# Bos taurus CNDP2 – Cytosolic non-specific dipeptidase

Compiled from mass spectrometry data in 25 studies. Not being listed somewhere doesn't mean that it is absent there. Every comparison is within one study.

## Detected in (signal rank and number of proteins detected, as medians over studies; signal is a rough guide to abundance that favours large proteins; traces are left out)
• kidney: #29 of 5200 (1 study)
• submandibular gland: #210 of 3100 (1 study)
• arcuate nucleus: #320 of 4300 (1 study)
• anterior pituitary: #380 of 3800 (1 study)
• milk somatic cells: #280 of 1500 (1 study)
• rumen epithelium: #400 of 3000 (1 study)
• testis: #540 of 4400 (1 study)
• corpus luteum: #340 of 1700 (1 study)
• liver: #270 of 720 (1 study)
• MDBK cells: #640 of 3100 (1 study)
• MDBK cells (Bos taurus with Caprine alphaherpesvirus 1): #660 of 3100 (1 study)
• vitreous humor: #500 of 1200 (1 study)
• cerebral cortex: #540 of 1200 (1 study)
• granulosa cells: #1100 of 4100 (1 study)
• cumulus cells: #920 of 2100 (1 study)
• blastocyst: #1100 of 2300 (1 study)
• embryo: #990 of 1700 (1 study)
• endometrial epithelial cells: #980 of 1700 (1 study)
• sperm: #1100 of 2000 (2 studies, 950 to 1200)
• myoblasts: #1800 of 4800 (1 study)

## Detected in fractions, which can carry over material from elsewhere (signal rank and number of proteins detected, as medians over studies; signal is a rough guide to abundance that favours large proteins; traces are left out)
• seminal plasma, extracellular vesicles: #190 of 1800 (1 study)
• uterine fluid, extracellular vesicles: #390 of 2100 (1 study)
• lens cortex, insoluble fraction: #300 of 1200 (1 study)
• rod outer segments, membranes: #690 of 2900 (1 study)

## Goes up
• estrous cycle day >18 vs day 13-17 (regression) — corpus luteum of German Fleckvieh dairy cows — 2.5-fold (n=8)
• heat inactivation after EV depletion vs no heat inactivation — small extracellular vesicles isolated by ultracentrifugation from foetal bovine serum — 2.8-fold (n=3)
• heat inactivation after EV depletion vs heat inactivation before EV depletion — small extracellular vesicles isolated by ultracentrifugation from foetal bovine serum — 2.6-fold (n=3)

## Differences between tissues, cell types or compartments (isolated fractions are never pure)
• outer cortex region 2 vs inner cortex — insoluble fraction of lens cortex fiber cells from bovine lenses — 1.5-fold lower (n=4)